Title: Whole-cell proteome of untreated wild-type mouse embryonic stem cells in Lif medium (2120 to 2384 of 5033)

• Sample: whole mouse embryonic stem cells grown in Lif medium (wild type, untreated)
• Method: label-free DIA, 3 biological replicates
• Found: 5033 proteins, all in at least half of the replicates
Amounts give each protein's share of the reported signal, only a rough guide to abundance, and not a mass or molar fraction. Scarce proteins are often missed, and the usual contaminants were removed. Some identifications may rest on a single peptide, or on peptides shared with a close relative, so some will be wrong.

gene_name,protein_name,amount (ppm),found_in
Nudcd1,NudC domain-containing protein 1,53,2/3
Mrpl10,Large ribosomal subunit protein uL10m,53,2/3
Papola,Poly(A) polymerase alpha,53,3/3
Sacm1l,Phosphatidylinositol-3-phosphatase SAC1,53,2/3
Dhx36,ATP-dependent DNA/RNA helicase DHX36,53,3/3
Abcc1,Multidrug resistance-associated protein 1,53,2/3
Mrpl34,Large ribosomal subunit protein bL34m,53,3/3
Tarbp1,tRNA (guanosine(18)-2'-O)-methyltransferase TARBP1,53,2/3
Tbce,Tubulin-specific chaperone E,53,3/3
Rbm19,Probable RNA-binding protein 19,53,3/3
Dctn3,Dynactin subunit 3,53,3/3
Tcf7l1,Transcription factor 7-like 1,53,3/3
Strn4,Striatin-4,53,3/3
Krt8,"Keratin, type II cytoskeletal 8",53,3/3
Taf9,Transcription initiation factor TFIID subunit 9,53,3/3
Ckap2,Cytoskeleton-associated protein 2,52,3/3
Nelfe,Negative elongation factor E,52,3/3
Ankle2,Ankyrin repeat and LEM domain-containing protein 2,52,3/3
Phc1,Polyhomeotic-like protein 1,52,3/3
Arfip1,Arfaptin-1,52,3/3
Eras,GTPase ERas,52,3/3
Ttn,Titin,52,2/3
Clasp2,CLIP-associating protein 2,52,3/3
Cd68,Macrosialin,52,2/3
Dnmt3b,DNA (cytosine-5)-methyltransferase 3B,52,2/3
Ibtk,Inhibitor of Bruton tyrosine kinase,52,3/3
Gtf2e2,General transcription factor IIE subunit 2,52,2/3
Mrpl39,Large ribosomal subunit protein mL39,52,3/3
Fhip2a,FHF complex subunit HOOK interacting protein 2A,52,3/3
Gns,N-acetylglucosamine-6-sulfatase,52,3/3
Cstb,Cystatin-B,52,3/3
Ppp5c,Serine/threonine-protein phosphatase 5,52,2/3
Srrm1,Serine/arginine repetitive matrix protein 1,52,2/3
Hpf1,Histone PARylation factor 1,52,2/3
Cks1b,Cyclin-dependent kinases regulatory subunit 1,52,2/3
Ehmt2,Histone-lysine N-methyltransferase EHMT2,52,3/3
Znf462,Zinc finger protein 462,52,3/3
Ppp1r8,Nuclear inhibitor of protein phosphatase 1,52,2/3
Ireb2,Iron-responsive element-binding protein 2,52,2/3
Aatf,Protein AATF,52,2/3
Dera,Deoxyribose-phosphate aldolase,51,2/3
Dnajc17,DnaJ homolog subfamily C member 17,51,3/3
Ung,Uracil-DNA glycosylase,51,3/3
Son,Protein SON,51,3/3
Galm,Galactose mutarotase,51,3/3
Zbtb8os,Protein archease,51,2/3
Rabep2,Rab GTPase-binding effector protein 2,51,3/3
Baz1a,Bromodomain adjacent to zinc finger domain protein 1A,51,2/3
Erap1,Endoplasmic reticulum aminopeptidase 1,51,2/3
Pogz,Pogo transposable element with ZNF domain,51,2/3
Txlng,Gamma-taxilin,51,3/3
Mrpl1,Large ribosomal subunit protein uL1m,51,3/3
Sh3glb1,Endophilin-B1,51,2/3
Acad11,Acyl-CoA dehydrogenase family member 11,51,3/3
Mia3,Transport and Golgi organization protein 1 homolog,51,3/3
Fcf1,rRNA-processing protein FCF1 homolog,51,3/3
Ptk2,Focal adhesion kinase 1,51,2/3
Fbxl19,F-box/LRR-repeat protein 19,50,3/3
Riok2,Serine/threonine-protein kinase RIO2,50,2/3
Wdr33,pre-mRNA 3' end processing protein WDR33,50,2/3
Cdca7,Cell division cycle-associated protein 7,50,2/3
Suds3,Sin3 histone deacetylase corepressor complex component SDS3,50,2/3
Pcnt,Pericentrin,50,3/3
Tyms,Thymidylate synthase,50,2/3
Yipf5,Protein YIPF5,50,3/3
Dnajc3,DnaJ homolog subfamily C member 3,50,2/3
Cttn,Src substrate cortactin,50,2/3
Erlin2,Erlin-2,50,2/3
Tnpo2,Transportin-2,50,2/3
Oxa1l,Mitochondrial inner membrane protein OXA1L,50,2/3
Farsa,Phenylalanine--tRNA ligase alpha subunit,50,2/3
Wasl,Actin nucleation-promoting factor WASL,50,3/3
Cdc123,Translation initiation factor eIF2 assembly protein,50,2/3
Fdxr,"NADPH:adrenodoxin oxidoreductase, mitochondrial",50,3/3
Rngtt,mRNA-capping enzyme,50,2/3
Cxxc1,CXXC-type zinc finger protein 1,50,3/3
Myl1,"Myosin light chain 1/3, skeletal muscle isoform",50,2/3
Ndufa6,NADH dehydrogenase [ubiquinone] 1 alpha subcomplex subunit 6,50,3/3
Dohh,Deoxyhypusine hydroxylase,50,3/3
Bnip1,Vesicle transport protein SEC20,50,2/3
Elp2,Elongator complex protein 2,50,2/3
Ndufb3,NADH dehydrogenase [ubiquinone] 1 beta subcomplex subunit 3,50,2/3
Myo9b,Unconventional myosin-IXb,50,3/3
Myo1g,Unconventional myosin-Ig,50,2/3
Dpf2,Zinc finger protein ubi-d4,50,3/3
Prrc2b,Protein PRRC2B,50,2/3
Syf2,Pre-mRNA-splicing factor SYF2,49,3/3
Rab31,Ras-related protein Rab-31,49,3/3
Cdc23,Cell division cycle protein 23 homolog,49,2/3
Sec16a,Protein transport protein Sec16A,49,3/3
Nup58,Nucleoporin p58/p45,49,2/3
Ciao2a,Cytosolic iron-sulfur assembly component 2A,49,2/3
Zcchc8,Zinc finger CCHC domain-containing protein 8,49,2/3
Orc3,Origin recognition complex subunit 3,49,2/3
Ndufa3,NADH dehydrogenase [ubiquinone] 1 alpha subcomplex subunit 3,49,2/3
Igbp1,Immunoglobulin-binding protein 1,49,3/3
Prkacb,cAMP-dependent protein kinase catalytic subunit beta,49,2/3
Fto,Alpha-ketoglutarate-dependent dioxygenase FTO,49,3/3
Arpc3,Actin-related protein 2/3 complex subunit 3,49,3/3
Edc3,Enhancer of mRNA-decapping protein 3,49,2/3
Mmut,"Methylmalonyl-CoA mutase, mitochondrial",49,2/3
Rab10,Ras-related protein Rab-10,49,2/3
Trmt5,tRNA (guanine(37)-N(1))-methyltransferase,49,2/3
Myo9b,,49,2/3
Ncoa5,Nuclear receptor coactivator 5,48,2/3
Ublcp1,Ubiquitin-like domain-containing CTD phosphatase 1,48,3/3
Ubl5,Ubiquitin-like protein 5,48,2/3
Irf3,Interferon regulatory factor 3,48,2/3
Srsf11,Serine and arginine-rich splicing factor 11,48,2/3
Asl,Argininosuccinate lyase,48,2/3
Zc3h7b,Zinc finger CCCH type containing 7B,48,2/3
Ddx52,Probable ATP-dependent RNA helicase DDX52,48,2/3
Nmd3,60S ribosomal export protein NMD3,48,2/3
Grb7,Growth factor receptor-bound protein 7,48,2/3
Rpp30,Ribonuclease P protein subunit p30,48,3/3
Morf4l1,Mortality factor 4-like protein 1,48,3/3
Ybx1,Y-box-binding protein 1,48,3/3
Klc4,Kinesin light chain 4,48,3/3
Wdr70,WD repeat-containing protein 70,48,2/3
Cpne1,Copine-1,48,2/3
Ydjc,Carbohydrate deacetylase,48,3/3
Tfam,"Transcription factor A, mitochondrial",48,2/3
Tmem230,Transmembrane protein 230,48,2/3
Mprip,Myosin phosphatase Rho-interacting protein,48,3/3
Camsap3,Calmodulin-regulated spectrin-associated protein 3,48,3/3
Pacsin2,Protein kinase C and casein kinase substrate in neurons protein 2,48,2/3
Snapin,SNARE-associated protein Snapin,48,3/3
Imp4,U3 small nucleolar ribonucleoprotein protein IMP4,48,2/3
Ncln,BOS complex subunit NCLN,48,2/3
Emc2,ER membrane protein complex subunit 2,48,2/3
Anapc5,Anaphase-promoting complex subunit 5,48,2/3
Topors,E3 ubiquitin-protein ligase Topors,48,3/3
Tacc3,Transforming acidic coiled-coil-containing protein 3,48,2/3
Ap1m2,AP-1 complex subunit mu-2,48,3/3
Srp19,Signal recognition particle 19 kDa protein,48,2/3
Trmt2a,tRNA (uracil-5-)-methyltransferase homolog A,48,3/3
Jarid2,Protein Jumonji,48,2/3
Riox2,Ribosomal oxygenase 2,47,3/3
Ctbp1,C-terminal-binding protein 1,47,3/3
Gcsh,"Glycine cleavage system H protein, mitochondrial",47,2/3
Hm13,Signal peptide peptidase,47,2/3
Cdk6,Cyclin-dependent kinase 6,47,3/3
Snrpb,Small nuclear ribonucleoprotein-associated protein B,47,3/3
Emc6,ER membrane protein complex subunit 6,47,2/3
Nsd1,"Histone-lysine N-methyltransferase, H3 lysine-36 specific",47,2/3
Acot8,Acyl-coenzyme A thioesterase 8,47,3/3
Minpp1,Multiple inositol polyphosphate phosphatase 1,47,3/3
Rwdd1,RWD domain-containing protein 1,47,3/3
Aldoc,Fructose-bisphosphate aldolase C,47,2/3
Cdca5,Sororin,47,3/3
Rabgap1,Rab GTPase-activating protein 1,47,3/3
Yif1b,Protein YIF1B,47,2/3
Kif23,Kinesin-like protein KIF23,47,3/3
Ccdc47,PAT complex subunit CCDC47,47,3/3
Crtap,Cartilage-associated protein,47,3/3
Rab21,Ras-related protein Rab-21,47,3/3
Lmna,Prelamin-A/C,47,3/3
Cops6,COP9 signalosome complex subunit 6,46,2/3
Rab23,Ras-related protein Rab-23,46,2/3
Lamtor1,Ragulator complex protein LAMTOR1,46,3/3
Irf2bpl,Probable E3 ubiquitin-protein ligase IRF2BPL,46,2/3
Adnp,Activity-dependent neuroprotector homeobox protein,46,2/3
Ufc1,Ubiquitin-fold modifier-conjugating enzyme 1,46,3/3
Mrpl16,Large ribosomal subunit protein uL16m,46,3/3
Mrpl45,Large ribosomal subunit protein mL45,46,2/3
Ncoa3,Nuclear receptor coactivator 3,46,3/3
Rras2,Ras-related protein R-Ras2,46,3/3
Arfgap2,ADP-ribosylation factor GTPase-activating protein 2,46,3/3
Pcbp4,Poly(rC)-binding protein 4,46,3/3
Yme1l1,ATP-dependent zinc metalloprotease YME1L1,46,3/3
Vrtn,Vertnin,46,3/3
Mre11,Double-strand break repair protein MRE11,46,2/3
Urb1,Nucleolar pre-ribosomal-associated protein 1,46,2/3
Tmco1,Calcium load-activated calcium channel,46,2/3
Golga2,Golgin subfamily A member 2,46,3/3
Gale,UDP-glucose 4-epimerase,46,3/3
Apool,MICOS complex subunit Mic27,46,2/3
Wrnip1,ATPase WRNIP1,46,3/3
Prim1,DNA primase small subunit,45,2/3
Lamb1,Laminin subunit beta-1,45,3/3
Ints3,Integrator complex subunit 3,45,2/3
Baz2a,Bromodomain adjacent to zinc finger domain protein 2A,45,2/3
Iqcb1,IQ calmodulin-binding motif-containing protein 1,45,2/3
Uchl3,Ubiquitin carboxyl-terminal hydrolase isozyme L3,45,3/3
Fam162a,Protein FAM162A,45,3/3
Jade3,Protein Jade-3,45,2/3
Cir1,Corepressor interacting with RBPJ 1,45,3/3
Ptpn6,Tyrosine-protein phosphatase non-receptor type 6,45,3/3
Cst3,Cystatin-C,45,3/3
Sqor,"Sulfide:quinone oxidoreductase, mitochondrial",45,2/3
Csnk1d,Casein kinase I isoform delta,45,2/3
Tom1,Target of Myb1 membrane trafficking protein,45,2/3
Mtpap,"Poly(A) RNA polymerase, mitochondrial",45,3/3
Nit1,Deaminated glutathione amidase,45,2/3
Pwwp3a,PWWP domain-containing DNA repair factor 3A,45,3/3
Orc2,Origin recognition complex subunit 2,45,2/3
Ccz1,Vacuolar fusion protein CCZ1 homolog,45,2/3
Ptpn2,Tyrosine-protein phosphatase non-receptor type 2,45,2/3
Fam91a1,Protein FAM91A1,45,2/3
Lsm6,U6 snRNA-associated Sm-like protein LSm6,45,3/3
Emc1,ER membrane protein complex subunit 1,45,3/3
Chordc1,Cysteine and histidine-rich domain-containing protein 1,45,2/3
Kif20a,Kinesin-like protein KIF20A,45,3/3
Mrps17,Small ribosomal subunit protein uS17m,45,2/3
Rwdd4,RWD domain-containing protein 4,45,2/3
Mycn,N-myc proto-oncogene protein,45,2/3
Ints9,Integrator complex subunit 9,44,2/3
Safb2,Scaffold attachment factor B2,44,2/3
Hsf2bp,Heat shock factor 2-binding protein,44,2/3
Spout1,28S rRNA (uridine-N(3))-methyltransferase,44,2/3
Mrpl2,Large ribosomal subunit protein uL2m,44,2/3
Ak6,Adenylate kinase isoenzyme 6,44,2/3
Mrps24,Small ribosomal subunit protein uS3m,44,2/3
Atp6ap1,V-type proton ATPase subunit S1,44,3/3
Gpn1,GPN-loop GTPase 1,44,2/3
Lsm14b,Protein LSM14 homolog B,44,2/3
Lamtor3,Ragulator complex protein LAMTOR3,44,3/3
Dhrs4,Dehydrogenase/reductase SDR family member 4,44,3/3
Acy1,Aminoacylase-1,44,2/3
Acsl3,Fatty acid CoA ligase Acsl3,44,3/3
Ints6,Integrator complex subunit 6,44,3/3
Morc1,MORC family CW-type zinc finger protein 1,44,3/3
Zc3h18,Zinc finger CCCH domain-containing protein 18,44,2/3
Map7,Ensconsin,44,3/3
Pdcd6,Programmed cell death protein 6,44,2/3
Ap1m1,AP-1 complex subunit mu-1,44,2/3
Nudt9,"ADP-ribose pyrophosphatase, mitochondrial",44,3/3
Wbp2,WW domain-binding protein 2,44,3/3
Scyl2,SCY1-like protein 2,43,3/3
Tkfc,Triokinase/FMN cyclase,43,3/3
Znf568,Zinc finger protein 568,43,2/3
Dok1,Docking protein 1,43,2/3
Ubr2,E3 ubiquitin-protein ligase UBR2,43,3/3
Pus1,Pseudouridylate synthase 1 homolog,43,2/3
Picalm,Phosphatidylinositol-binding clathrin assembly protein,43,2/3
Gna11,Guanine nucleotide-binding protein subunit alpha-11,43,2/3
Ubqln2,Ubiquilin-2,43,2/3
Xpo6,Exportin-6,43,3/3
Ift172,Intraflagellar transport protein 172 homolog,43,2/3
Cox7a2l,"Cytochrome c oxidase subunit 7A2-like, mitochondrial",43,2/3
Myo10,Unconventional myosin-X,43,2/3
Gbf1,Golgi-specific brefeldin A-resistance guanine nucleotide exchange factor 1,43,3/3
Wbp11,WW domain-binding protein 11,43,2/3
Mrps27,Small ribosomal subunit protein mS27,43,2/3
Tmem43,Transmembrane protein 43,43,2/3
Mrpl47,Large ribosomal subunit protein uL29m,43,2/3
Terf1,Telomeric repeat-binding factor 1,43,3/3
Tnpo3,Transportin-3,43,2/3
Qrich1,Transcriptional regulator QRICH1,43,2/3
Ddx50,ATP-dependent RNA helicase DDX50,43,3/3
E2f4,Transcription factor E2F4,43,2/3
Gak,Cyclin-G-associated kinase,43,3/3
Wapl,Wings apart-like protein homolog,43,2/3
Bacc1,BPTF-associated chromatin complex component 1,43,2/3
Dhx40,Probable ATP-dependent RNA helicase DHX40,43,2/3
N4bp2,NEDD4-binding protein 2-like 2,43,2/3
Pak1,Serine/threonine-protein kinase PAK 1,43,3/3
Afg3l2,Mitochondrial inner membrane m-AAA protease component AFG3L2,43,2/3
Itpa,Inosine triphosphate pyrophosphatase,43,3/3
Sgpl1,Sphingosine-1-phosphate lyase 1,43,2/3
Mapk4,Mitogen-activated protein kinase 4,43,2/3
Ethe1,"Persulfide dioxygenase ETHE1, mitochondrial",43,3/3
Polr3g,DNA-directed RNA polymerase III subunit RPC7,43,2/3
Ppfibp2,Liprin-beta-2,42,3/3
Ndufa7,NADH dehydrogenase [ubiquinone] 1 alpha subcomplex subunit 7,42,2/3